SARS-CoV-2 nucleocapsid interactors versus GFP control in arsenite-stressed human A549 cells (SILAC anti-His pull-down)

Human A549 lung carcinoma cells grown in heavy or light SILAC medium were transiently transfected with either GFP-His-tagged SARS-CoV-2 nucleocapsid (N) protein or a GFP-His control. They were then exposed to 100 µM sodium arsenite for 1 h, an oxidative stress that triggers stress granule assembly. Tagged proteins and their partners were pulled down with anti-His antibodies. N protein is the viral RNA-binding protein that packages the genome and is known to engage host stress granule machinery.

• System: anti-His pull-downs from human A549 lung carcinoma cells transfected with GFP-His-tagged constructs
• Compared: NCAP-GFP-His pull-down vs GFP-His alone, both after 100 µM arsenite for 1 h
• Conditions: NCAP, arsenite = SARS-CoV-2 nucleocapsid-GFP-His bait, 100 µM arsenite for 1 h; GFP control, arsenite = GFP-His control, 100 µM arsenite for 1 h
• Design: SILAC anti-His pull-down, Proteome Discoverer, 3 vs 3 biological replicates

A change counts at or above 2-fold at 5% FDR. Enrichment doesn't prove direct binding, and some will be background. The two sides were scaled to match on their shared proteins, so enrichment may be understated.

Of 683 proteins compared, 87 were enriched.

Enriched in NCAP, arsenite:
• Isoleucine--tRNA ligase, mitochondrial (IARS2)	160x, 3/3 agree
• ATP-citrate synthase (ACLY)	27x, 3/3 agree
• E3 ubiquitin-protein ligase TRIM47 (TRIM47)	16x, 3/3 agree
• T-complex protein 1 subunit delta (CCT4)	9.1x, 3/3 agree
• Small ribosomal subunit protein eS28 (RPS28)	8.1x, 3/3 agree
• Large ribosomal subunit protein P1 (RPLP1)	7.9x, 2/2 agree
• Small ribosomal subunit protein uS17m (MRPS17)	5.5x, 3/3 agree
• La-related protein 7 (LARP7)	4.9x, 2/2 agree
• Peroxiredoxin-5, mitochondrial (PRDX5)	4.9x, 2/2 agree
• Zinc transporter ZIP6 (SLC39A6)	4.7x, 3/3 agree
• AP-3 complex subunit mu-1 (AP3M1)	4.5x, 3/3 agree
• RNA-binding motif protein, X chromosome (RBMX)	4.3x, 3/3 agree
• Erlin-2 (ERLIN2)	4.2x, 3/3 agree
• Caveolae-associated protein 2 (CAVIN2)	4x, 3/3 agree
• ADP-ribosylation factor 3 (ARF3)	3.8x, 3/3 agree
• Trifunctional enzyme subunit alpha, mitochondrial (HADHA)	3.8x, 3/3 agree
• X-ray repair cross-complementing protein 6 (XRCC6)	3.7x, 3/3 agree
• Ras GTPase-activating protein-binding protein 2 (G3BP2)	3.6x, 3/3 agree
• Serine/arginine repetitive matrix protein 2 (SRRM2)	3.5x, 3/3 agree
• 14-3-3 protein epsilon (YWHAE)	3.4x, 3/3 agree
• Eukaryotic translation elongation factor 1 epsilon-1 (EEF1E1)	3.3x, 3/3 agree
• WD repeat-containing protein 5 (WDR5)	3.2x, 3/3 agree
• Dedicator of cytokinesis protein 7 (DOCK7)	3.2x, 3/3 agree
• Myb-binding protein 1A (MYBBP1A)	3.2x, 3/3 agree
• General transcription factor 3C polypeptide 4 (GTF3C4)	3.1x, 3/3 agree
• Non-selective voltage-gated ion channel VDAC1 (VDAC1)	3.1x, 3/3 agree
• GTP-binding protein 10 (GTPBP10)	3x, 3/3 agree
• ATP-dependent 6-phosphofructokinase, platelet type (PFKP)	3x, 3/3 agree
• AP-3 complex subunit sigma-1 (AP3S1)	2.9x, 3/3 agree
• 14-3-3 protein sigma (SFN)	2.9x, 2/2 agree
• TAR DNA-binding protein 43 (TARDBP)	2.9x, 3/3 agree
• Acyl-CoA:lysophosphatidylglycerol acyltransferase 1 (LPGAT1)	2.9x, 3/3 agree
• DDB1- and CUL4-associated factor 7 (DCAF7)	2.8x, 3/3 agree
• WD repeat-containing protein 1 (WDR1)	2.8x, 3/3 agree
• Bromodomain-containing protein 4 (BRD4)	2.7x, 3/3 agree
• Aldo-keto reductase family 1 member B1 (AKR1B1)	2.7x, 3/3 agree
• Alanine--tRNA ligase, cytoplasmic (AARS1)	2.7x, 3/3 agree
• Poly(rC)-binding protein 2 (PCBP2)	2.7x, 3/3 agree
• Large subunit GTPase 1 homolog (LSG1)	2.7x, 3/3 agree
• Laminin subunit gamma-1 (LAMC1)	2.7x, 3/3 agree
• X-ray repair cross-complementing protein 5 (XRCC5)	2.7x, 3/3 agree
• Aldo-keto reductase family 1 member B10 (AKR1B10)	2.7x, 3/3 agree
• Cleavage and polyadenylation specificity factor subunit 5 (NUDT21)	2.7x, 3/3 agree
• Ubiquitin carboxyl-terminal hydrolase isozyme L1 (UCHL1)	2.6x, 3/3 agree
• L-lactate dehydrogenase B chain (LDHB)	2.6x, 3/3 agree
• Vesicle-associated membrane protein-associated protein A (VAPA)	2.5x, 3/3 agree
• NAD(P)H dehydrogenase [quinone] 1 (NQO1)	2.5x, 3/3 agree
• 26S proteasome regulatory subunit 4 (PSMC1)	2.4x, 3/3 agree
• Actin-related protein 2/3 complex subunit 3 (ARPC3)	2.4x, 3/3 agree
• MICOS complex subunit MIC19 (CHCHD3)	2.4x, 3/3 agree
• AP-3 complex subunit delta-1 (AP3D1)	2.4x, 3/3 agree
• Microtubule-associated protein 1B (MAP1B)	2.4x, 3/3 agree
• 6-phosphogluconate dehydrogenase, decarboxylating (PGD)	2.3x, 3/3 agree
• Caveolin-1 (CAV1)	2.3x, 3/3 agree
• 14-3-3 protein gamma (YWHAG)	2.3x, 3/3 agree
• Ubiquitin carboxyl-terminal hydrolase 10 (USP10)	2.3x, 3/3 agree
• 14-3-3 protein zeta/delta (YWHAZ)	2.3x, 3/3 agree
• Acylglycerol kinase, mitochondrial (AGK)	2.3x, 3/3 agree
• Aldehyde dehydrogenase family 3 member A2 (ALDH3A2)	2.3x, 3/3 agree
• 28S rRNA (cytosine(4447)-C(5))-methyltransferase (NOP2)	2.2x, 3/3 agree
• Lamina-associated polypeptide 2, isoform alpha (TMPO)	2.1x, 3/3 agree
• Arginine--tRNA ligase, cytoplasmic (RARS1)	2.1x, 3/3 agree
• Ras GTPase-activating protein-binding protein 1 (G3BP1)	2.1x, 3/3 agree
• 14-3-3 protein theta (YWHAQ)	2.1x, 3/3 agree
• Caveolae-associated protein 1 (CAVIN1)	2x, 3/3 agree
• Protein LSM12 (LSM12)	2x, 3/3 agree

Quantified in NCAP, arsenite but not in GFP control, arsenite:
• Paraspeckle component 1 (PSPC1)	3/3 replicates
• Eukaryotic translation initiation factor 5A-1 (EIF5A)	3/3 replicates
• Ribosomal protein eL22-like (RPL22L1)	3/3 replicates
• Dual specificity tyrosine-phosphorylation-regulated kinase 1A (DYRK1A)	3/3 replicates
• Bifunctional purine biosynthesis protein ATIC (ATIC)	3/3 replicates
• Ribosome biogenesis protein BRX1 homolog (BRIX1)	3/3 replicates
• Methyl-CpG-binding protein 2 (MECP2)	3/3 replicates
• Neutral alpha-glucosidase AB (GANAB)	3/3 replicates
• S-phase kinase-associated protein 1 (SKP1)	3/3 replicates
• Eukaryotic initiation factor 4A-III (EIF4A3)	3/3 replicates
• Cyclin-dependent kinase 11B (CDK11B)	3/3 replicates
• T-complex protein 1 subunit eta (CCT7)	3/3 replicates
• T-complex protein 1 subunit epsilon (CCT5)	3/3 replicates
• Replication protein A 14 kDa subunit (RPA3)	3/3 replicates
• Medium-chain specific acyl-CoA dehydrogenase, mitochondrial (ACADM)	3/3 replicates
• Ras-related protein Rab-6A (RAB6A)	3/3 replicates
• Ras-related protein Rab-14 (RAB14)	3/3 replicates
• Aldehyde dehydrogenase X, mitochondrial (ALDH1B1)	3/3 replicates
• Luc7-like protein 3 (LUC7L3)	3/3 replicates
• Peroxiredoxin-4 (PRDX4)	3/3 replicates
• Exocyst complex component 4 (EXOC4)	3/3 replicates

Stress granule nucleator G3BP2 co-purifies with the nucleocapsid, together with many RNA-binding and splicing proteins (RBMX, SRRM2, LUC7L3, PSPC1, EIF4A3) and several subunits of the CCT chaperonin (CCT4, CCT5, CCT7). The bait was a transiently overexpressed tagged protein, so part of the list may reflect chaperones and abundant RNA-binding proteins that bind the bait nonspecifically rather than interactions formed during infection.